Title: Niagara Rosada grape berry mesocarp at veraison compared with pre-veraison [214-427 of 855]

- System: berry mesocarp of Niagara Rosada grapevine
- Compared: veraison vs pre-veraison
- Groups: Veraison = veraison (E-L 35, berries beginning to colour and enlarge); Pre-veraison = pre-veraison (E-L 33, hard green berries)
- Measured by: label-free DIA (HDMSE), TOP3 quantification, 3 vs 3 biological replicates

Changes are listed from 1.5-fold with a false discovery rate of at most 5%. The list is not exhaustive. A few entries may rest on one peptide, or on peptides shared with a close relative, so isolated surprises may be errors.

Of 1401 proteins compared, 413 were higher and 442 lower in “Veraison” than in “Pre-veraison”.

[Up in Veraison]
- VIT_16s0022g01770 – Phosphopyruvate hydratase — 5.2-fold
- VIT_18s0041g00370 – Cystatin domain-containing protein — 5.2-fold
- VIT_07s0005g00750 – Sucrose synthase — 5.1-fold
- VIT_06s0009g00980 – Abhydrolase_3 domain-containing protein — 5.1-fold
- VIT_08s0056g00620 – V-type proton ATPase subunit E — 5.1-fold
- VIT_06s0009g02230 – Cysteine proteinase inhibitor — 5.1-fold
- VIT_12s0142g00180 – Peroxisomal and mitochondrial division factor 2 — 5.1-fold
- VIT_18s0001g03230 – N-acyl-L-amino-acid amidohydrolase — 4.9-fold
- VIT_08s0007g08310 – Galactinol--sucrose galactosyltransferase — 4.8-fold
- VIT_18s0001g01640 – UTP-monosaccharide-1-phosphate uridylyltransferase — 4.8-fold
- VIT_18s0001g13250 – Thioredoxin — 4.8-fold
- VIT_19s0014g01520 – DJ-1/PfpI domain-containing protein — 4.8-fold
- VIT_18s0001g05810 – Mitochondrial cytochrome c — 4.8-fold
- VIT_14s0006g02240 – 2-hydroxyacyl-CoA lyase — 4.7-fold
- PIP2 – Aquaporin PIP23 — 4.7-fold
- VIT_19s0014g01890 – PKS_ER domain-containing protein — 4.5-fold
- VIT_04s0023g03210 – Ribosomal_L2_C domain-containing protein — 4.5-fold
- VIT_08s0007g01660 – Protein SSUH2-like — 4.4-fold
- VIT_05s0020g02310 – Pyruvate, phosphate dikinase — 4.4-fold
- VIT_13s0067g02640 – Alpha-galactosidase — 4.3-fold
- VIT_03s0063g01150 – Fe2OG dioxygenase domain-containing protein — 4.3-fold
- VIT_17s0000g04910 – beta-aspartyl-peptidase — 4.3-fold
- VIT_08s0040g01190 – 3-oxoacyl-[acyl-carrier-protein] reductase FabG — 4.3-fold
- VIT_12s0028g00930 – Glutathione transferase — 4.1-fold
- VIT_18s0001g09990 – Uncharacterized protein — 4-fold
- VIT_00s0733g00010 – ATP synthase subunit alpha, mitochondrial — 4-fold
- VIT_03s0063g01290 – Fe2OG dioxygenase domain-containing protein — 4-fold
- PIP2-1 – Aquaporin — 3.9-fold
- VIT_08s0217g00100 – Pyruvate decarboxylase — 3.9-fold
- VIT_11s0118g00390 – Fe2OG dioxygenase domain-containing protein — 3.9-fold
- VIT_01s0011g05230 – C2 domain-containing protein — 3.8-fold
- VIT_03s0038g02830 – Importin N-terminal domain-containing protein — 3.8-fold
- VIT_19s0090g01490 – Glycerophosphodiester phosphodiesterase — 3.8-fold
- VIT_12s0035g01900 – Pectinesterase — 3.8-fold
- VIT_14s0030g01720 – ChrR-like cupin domain-containing protein — 3.8-fold
- VIT_16s0050g02450 – UBA domain-containing protein — 3.8-fold
- VIT_13s0019g00550 – ADF-H domain-containing protein — 3.7-fold
- VIT_04s0023g02310 – Salicylate carboxymethyltransferase — 3.7-fold
- VIT_18s0001g11630 – Allene oxide synthase 1, chloroplastic — 3.7-fold
- VIT_02s0033g01060 – Methanol O-anthraniloyltransferase — 3.7-fold
- VIT_08s0007g07560 – Glucan endo-1,3-beta-D-glucosidase — 3.7-fold
- VIT_19s0014g04660 – NAD(P)H dehydrogenase (quinone) — 3.6-fold
- VIT_01s0011g04140 – PB1 domain-containing protein — 3.6-fold
- VIT_02s0012g02460 – Malic enzyme — 3.5-fold
- VIT_18s0001g01030 – protein-disulfide reductase — 3.5-fold
- VIT_05s0020g02770 – DUF3700 domain-containing protein — 3.5-fold
- VIT_01s0010g01840 – GRAM domain-containing protein — 3.4-fold
- VIT_01s0127g00560 – protein-disulfide reductase — 3.4-fold
- VIT_13s0074g00770 – HMA domain-containing protein — 3.4-fold
- VIT_04s0023g02280 – Salicylate carboxymethyltransferase — 3.4-fold
- VIT_18s0001g09460 – Snakin-1 — 3.4-fold
- VIT_19s0014g02880 – Cellulase domain-containing protein — 3.4-fold
- VIT_13s0064g01260 – DRT100-like protein — 3.4-fold
- VIT_11s0118g00590 – Transmembrane protein — 3.3-fold
- CxxS1 – Thioredoxin h-type — 3.3-fold
- VIT_17s0000g08140 – Protein kinase domain-containing protein — 3.3-fold
- PFK – ATP-dependent 6-phosphofructokinase — 3.2-fold
- VIT_16s0022g00640 – BAG family molecular chaperone regulator 7 — 3.2-fold
- VIT_09s0002g08480 – PKS_ER domain-containing protein — 3.2-fold
- VIT_04s0008g05120 – Abhydrolase_2 domain-containing protein — 3.2-fold
- VIT_11s0016g04290 – ECH_2 domain-containing protein — 3.2-fold
- VIT_09s0002g00340 – Alanine transaminase — 3.2-fold
- VIT_03s0038g03680 – Ubiquitin domain-containing protein DSK2b — 3.1-fold
- VIT_04s0044g01410 – Photosystem I reaction center subunit N, chloroplastic — 3.1-fold
- VIT_04s0008g07320 – Protein-serine/threonine phosphatase — 3.1-fold
- VIT_03s0180g00010 – Cysteine protease — 3.1-fold
- VIT_04s0008g00490 – Profilin — 3.1-fold
- VIT_14s0030g02060 – Aldo_ket_red domain-containing protein — 3.1-fold
- VIT_08s0040g00470 – Calmodulin — 3.1-fold
- VIT_02s0025g03100 – PKS_ER domain-containing protein — 3.1-fold
- VIT_02s0025g01580 – UDP-glucose 4-epimerase — 3.1-fold
- VIT_09s0070g00310 – Glucan endo-1,3-beta-D-glucosidase — 3-fold
- VIT_18s0001g12390 – Glucan endo-1,3-beta-D-glucosidase — 3-fold
- VIT_05s0020g03450 – 40S ribosomal protein S18 — 3-fold
- VIT_01s0011g02200 – Glutamine synthetase — 3-fold
- VIT_19s0090g00430 – Ubiquitin-like domain-containing protein — 3-fold
- VIT_17s0000g02900 – ATP synthase subunit beta — 2.9-fold
- VIT_01s0011g01420 – UDP-N-acetylglucosamine diphosphorylase 1 — 2.9-fold
- VIT_17s0000g00580 – Calmodulin — 2.9-fold
- VIT_04s0023g00590 – 4-hydroxy-4-methyl-2-oxoglutarate aldolase — 2.9-fold
- VIT_18s0041g00430 – Patellin-5 — 2.9-fold
- VIT_19s0014g01640 – Malate dehydrogenase — 2.9-fold
- VIT_16s0100g00300 – PKS_ER domain-containing protein — 2.9-fold
- VIT_14s0108g01320 – Phytocyanin domain-containing protein — 2.9-fold
- VIT_18s0001g15450 – Alcohol dehydrogenase 1 — 2.9-fold
- gdhA – Glutamate dehydrogenase — 2.8-fold
- VIT_11s0016g01070 – Thiol protease aleurain-like — 2.8-fold
- VIT_14s0066g01080 – ADP-ribosylation factor — 2.8-fold
- VIT_15s0048g01000 – Epimerase domain-containing protein — 2.8-fold
- VIT_05s0020g04130 – Aldo_ket_red domain-containing protein — 2.8-fold
- VIT_00s0231g00070 – Cytochrome b561 and DOMON domain-containing protein — 2.8-fold
- VIT_04s0023g03170 – GDP-mannose 4,6-dehydratase — 2.8-fold
- VIT_07s0031g02350 – Auxilin-related protein 2 — 2.8-fold
- VIT_04s0008g06320 – Protein MEMO1 — 2.8-fold
- VIT_19s0090g00380 – Ubiquitin thioesterase OTU1 — 2.8-fold
- VIT_04s0023g00730 – Peptidase A1 domain-containing protein — 2.7-fold
- VIT_05s0062g00840 – Ras-related protein RABA5e — 2.7-fold
- Trxh1 – Thioredoxin h1 — 2.7-fold
- VIT_08s0058g00870 – Protein LURP-one-related 15 — 2.7-fold
- VIT_05s0062g01180 – Importin N-terminal domain-containing protein — 2.7-fold
- VIT_18s0072g00340 – 60S ribosomal protein L3 — 2.7-fold
- VIT_16s0050g01580 – Glycosyltransferase — 2.7-fold
- VIT_03s0038g04750 – Usp domain-containing protein — 2.7-fold
- VIT_11s0206g00120 – Lipocln_cytosolic_FA-bd_dom domain-containing protein — 2.7-fold
- VIT_17s0000g05820 – UBC core domain-containing protein — 2.6-fold

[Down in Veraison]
- VIT_06s0061g00270 – RuBisCO large subunit-binding protein subunit alpha, chloroplastic — 6-fold
- VIT_00s0771g00020 – Uncharacterized protein — 6-fold
- VIT_15s0048g02580 – Pyruvate dehydrogenase E1 component subunit alpha — 5.9-fold
- VIT_09s0002g06660 – RNA helicase — 5.9-fold
- VIT_15s0048g00350 – 3-phosphoshikimate 1-carboxyvinyltransferase — 5.9-fold
- VIT_00s0220g00110 – Acetohydroxy-acid synthase small subunit — 5.9-fold
- VIT_14s0066g01110 – 50S ribosomal protein L12, chloroplastic — 5.9-fold
- VIT_11s0065g00360 – Biotin carboxylase — 5.7-fold
- VIT_14s0068g01960 – Acetolactate synthase — 5.7-fold
- VIT_01s0127g00520 – protein-disulfide reductase — 5.7-fold
- VIT_01s0011g00160 – UDP-arabinopyranose mutase — 5.7-fold
- VIT_14s0066g00220 – Elongation factor Tu — 5.7-fold
- VIT_06s0061g00620 – Salutaridine reductase — 5.6-fold
- VIT_06s0061g01300 – Arogenate dehydratase — 5.5-fold
- VIT_18s0001g12800 – Epimerase domain-containing protein — 5.4-fold
- VIT_08s0040g00980 – Tubulin beta chain — 5.4-fold
- VIT_11s0016g01770 – Mitogen-activated protein kinase kinase 2 — 5.4-fold
- VIT_10s0116g00560 – Tyrosinase_Cu-bd domain-containing protein — 5.2-fold
- VIT_03s0017g02330 – Coproporphyrinogen oxidase — 5.1-fold
- VIT_11s0149g00030 – Transmembrane 9 superfamily member — 5-fold
- METK2 – S-adenosylmethionine synthase 2 — 4.9-fold
- VIT_14s0083g01100 – UDP-arabinopyranose mutase — 4.9-fold
- VIT_11s0037g00330 – Nucleoid-associated protein, chloroplastic — 4.8-fold
- VIT_19s0090g01320 – Cell division protein FtsZ-like 1, chloroplastic — 4.8-fold
- VIT_05s0124g00400 – Pyruvate carboxyltransferase domain-containing protein — 4.7-fold
- VIT_13s0084g00820 – Peptidase A1 domain-containing protein — 4.7-fold
- VIT_05s0094g00780 – Cysteine synthase — 4.7-fold
- VIT_09s0002g06120 – Lipoyl-binding domain-containing protein — 4.7-fold
- VIT_03s0088g01190 – Malate dehydrogenase — 4.6-fold
- VIT_09s0002g03930 – RuBisCO large subunit-binding protein subunit beta, chloroplastic — 4.6-fold
- VIT_19s0014g01570 – RRM domain-containing protein — 4.6-fold
- VIT_00s0391g00070 – Phospho-2-dehydro-3-deoxyheptonate aldolase — 4.5-fold
- VIT_14s0006g02720 – Plastid hexose transporter — 4.5-fold
- VIT_18s0001g13230 – Beta-galactosidase — 4.5-fold
- VIT_17s0000g06280 – Geranylgeranyl diphosphate reductase — 4.5-fold
- VIT_03s0063g00860 – Carboxypeptidase — 4.5-fold
- VIT_18s0001g11710 – 33 kDa subunit of oxygen evolving system of photosystem II — 4.5-fold
- VIT_05s0049g01790 – Uncharacterized protein — 4.4-fold
- VIT_16s0050g00390 – Oxalate--CoA ligase — 4.4-fold
- VIT_04s0008g03050 – AA_kinase domain-containing protein — 4.4-fold
- VIT_06s0004g07380 – [Acyl-carrier-protein] S-malonyltransferase — 4.4-fold
- VIT_01s0026g01720 – Single-stranded DNA-binding protein WHY1, chloroplastic — 4.4-fold
- VIT_06s0004g04440 – Osmotin-like protein — 4.4-fold
- VIT_00s0734g00030 – Uncharacterized protein — 4.4-fold
- VIT_04s0023g03010 – Fructose-bisphosphate aldolase — 4.3-fold
- VIT_02s0025g04610 – RmlD_sub_bind domain-containing protein — 4.3-fold
- VIT_09s0002g05730 – Hydrolase_4 domain-containing protein — 4.3-fold
- VIT_02s0241g00140 – Putative serine/threonine kinase — 4.3-fold
- VIT_06s0004g05920 – Proliferating cell nuclear antigen — 4.2-fold
- VIT_01s0010g02670 – 3-oxoacyl-[acyl-carrier-protein] reductase — 4.2-fold
- VIT_08s0040g02710 – UDP-glucuronate decarboxylase — 4.2-fold
- VIT_06s0004g02330 – Assimilatory sulfite reductase (ferredoxin) — 4.2-fold
- VIT_14s0066g00140 – RRM domain-containing protein — 4.2-fold
- VIT_14s0171g00490 – Glucose-6-phosphate 1-dehydrogenase — 4.1-fold
- VIT_07s0031g00210 – Polyadenylate-binding protein — 4.1-fold
- VIT_07s0104g01800 – Glutathione transferase — 4.1-fold
- VIT_19s0015g00530 – FAS1 domain-containing protein — 4.1-fold
- VIT_18s0001g08250 – Tubulin alpha chain — 4.1-fold
- VIT_04s0023g00820 – ER membrane protein complex subunit 10 — 4.1-fold
- VIT_08s0007g03390 – Cell division protein FtsZ-like 2-1, chloroplastic — 4-fold
- VIT_07s0104g00410 – DLH domain-containing protein — 4-fold
- VIT_11s0016g00290 – Pectinesterase — 4-fold
- VIT_18s0076g00360 – Serine decarboxylase — 4-fold
- VIT_16s0098g00610 – SAM domain-containing protein — 4-fold
- VIT_18s0001g13870 – DUF4005 domain-containing protein — 4-fold
- VIT_05s0029g00440 – RRM domain-containing protein — 3.9-fold
- VIT_06s0004g08160 – Uncharacterized protein — 3.9-fold
- VIT_12s0142g00610 – Citrate synthase — 3.9-fold
- VIT_05s0020g02480 – Glutamine synthetase — 3.9-fold
- VIT_13s0067g02060 – Lipoyl-binding domain-containing protein — 3.9-fold
- VIT_18s0001g14230 – Phosphotransferase — 3.9-fold
- VIT_16s0050g00380 – Tubulin beta chain — 3.9-fold
- VIT_01s0150g00190 – Transaldolase — 3.9-fold
- VIT_06s0004g05150 – Omp85 domain-containing protein — 3.8-fold
- VIT_06s0004g01910 – ADP/ATP translocase — 3.8-fold
- VIT_08s0007g00840 – ATPase_AAA_core domain-containing protein — 3.8-fold
- VIT_01s0127g00260 – ATP citrate synthase — 3.8-fold
- VIT_06s0004g00040 – Transcription factor Pur-alpha 1 — 3.7-fold
- VIT_10s0003g03830 – (S)-2-hydroxy-acid oxidase — 3.7-fold
- VIT_05s0051g00830 – Dihydroxy-acid dehydratase — 3.6-fold
- VIT_11s0016g02170 – CAF1C_H4-bd domain-containing protein — 3.5-fold
- VIT_17s0000g00340 – ATP-dependent Clp protease ATP-binding subunit ClpA-like CD4B, chloroplastic — 3.5-fold
- VIT_09s0002g00320 – Pectinesterase — 3.5-fold
- VIT_17s0000g09840 – Adenosylhomocysteinase — 3.5-fold
- VIT_17s0000g03310 – Stromal 70 kDa heat shock-related protein, chloroplastic — 3.4-fold
- VIT_14s0068g00680 – Glyceraldehyde-3-phosphate dehydrogenase — 3.4-fold
- VIT_17s0000g07610 – NADH-ubiquinone reductase complex 1 MLRQ subunit — 3.4-fold
- VIT_04s0069g00300 – Uncharacterized protein — 3.4-fold
- VIT_18s0001g14450 – Ferredoxin--NADP reductase, chloroplastic — 3.4-fold
- VIT_03s0038g02130 – Uncharacterized protein — 3.4-fold
- VIT_03s0088g00380 – Tubulin alpha chain — 3.3-fold
- VIT_03s0088g01040 – Aminotran_1_2 domain-containing protein — 3.2-fold
- VIT_17s0000g03570 – Small nuclear ribonucleoprotein E — 3.2-fold
- VIT_18s0001g12780 – Ornithine carbamoyltransferase — 3.2-fold
- VIT_19s0085g00880 – Succinate-semialdehyde dehydrogenase — 3.1-fold
- VIT_03s0063g01110 – Semialdhyde_dh domain-containing protein — 3.1-fold
- VIT_14s0006g01410 – PfkB domain-containing protein — 3.1-fold
- VIT_18s0001g02740 – Photosystem II 22 kDa protein, chloroplastic — 3.1-fold
- VIT_06s0004g01310 – Enoyl-[acyl-carrier-protein] reductase [NADH], chloroplastic — 3.1-fold
- VIT_18s0001g12290 – Outer envelope pore protein 24, chloroplastic — 3.1-fold
- VIT_05s0020g04510 – Epimerase domain-containing protein — 3.1-fold
- VIT_07s0005g05850 – Uncharacterized protein — 3.1-fold
- VIT_01s0011g02180 – RRM domain-containing protein — 3.1-fold
- VIT_17s0000g01690 – Argininosuccinate synthase — 3.1-fold
- VIT_04s0008g05330 – RNA helicase — 3.1-fold

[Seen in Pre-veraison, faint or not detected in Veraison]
- VIT_18s0001g08530 – Uncharacterized protein — 3/3 replicates
- VIT_11s0016g00230 – AAA domain-containing protein — 3/3 replicates
- VIT_09s0002g02260 – Plasma membrane ATPase — 3/3 replicates
- VIT_05s0062g00950 – Aldo_ket_red domain-containing protein — 3/3 replicates